TG 14:0_33:0

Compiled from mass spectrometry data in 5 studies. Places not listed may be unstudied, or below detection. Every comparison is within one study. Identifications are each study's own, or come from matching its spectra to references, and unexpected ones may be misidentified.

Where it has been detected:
• blood serum (Homo sapiens)  1 study
• blood plasma (Homo sapiens)  1 study
• T-47D cells (Homo sapiens)  1 study
• A549 cells (Homo sapiens)  1 study
• bone marrow-derived macrophages (Mus musculus)  1 study

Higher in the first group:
• TLR7 ligand (48 h) vs untreated [bone marrow-derived macrophages from male C57BL/6J mice]: quantified only in TLR7 (n=4)
• TLR9 ligand (48 h) vs untreated [bone marrow-derived macrophages from male C57BL/6J mice]: quantified only in TLR9 (n=4)
• TLR3 ligand (48 h) vs no ligand, both preloaded with acetylated LDL [bone marrow-derived macrophages from male C57BL/6J mice]: 2.8-fold (n=4)
• TLR4 ligand (48 h) vs no ligand, both preloaded with acetylated LDL [bone marrow-derived macrophages from male C57BL/6J mice]: 3.6-fold (n=4); this study has 2 more such comparisons
• TLR2 ligand (24 h) vs untreated [bone marrow-derived macrophages differentiated in culture from C57BL/6J mice]: 1.7-fold (n=4)
• TLR3 ligand (24 h) vs untreated [bone marrow-derived macrophages differentiated in culture from C57BL/6J mice]: 2.4-fold (n=4)
• TLR4 ligand (24 h) vs untreated [bone marrow-derived macrophages differentiated in culture from C57BL/6J mice]: 2.6-fold (n=4)
• TLR7 ligand (24 h) vs untreated [bone marrow-derived macrophages differentiated in culture from C57BL/6J mice]: 1.7-fold (n=4); this study has 6 more such comparisons
• TLR4 ligand (48 h) vs untreated, in MyD88 knockout [bone marrow-derived macrophages from C57BL/6J mice]: 28-fold (n=4)
• interferon-beta vs untreated [bone marrow-derived macrophages from C57BL/6J mice, wild-type]: 3.2-fold (n=4)
• interferon-gamma vs untreated [bone marrow-derived macrophages from C57BL/6J mice, wild-type]: 3.5-fold (n=4)
• TLR3 ligand vs untreated [bone marrow-derived macrophages from C57BL/6J mice, wild-type]: 16-fold (n=4)
• TLR4 ligand vs untreated [bone marrow-derived macrophages from C57BL/6J mice, wild-type]: 43-fold (n=4); this study has 4 more such comparisons
• giredestrant (1 nM, 7 days) vs DMSO [human MCF-7 breast cancer cells]: 1.6-fold (n=4)
• giredestrant plus palbociclib (7 days) vs DMSO [human MCF-7 breast cancer cells]: 2.5-fold (n=4)

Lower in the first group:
• doxycycline vs no doxycycline, luciferase construct [human A549 lung cancer cells with doxycycline-inducible NRF2 shRNA and rescue construct]: 1.6-fold (n=4)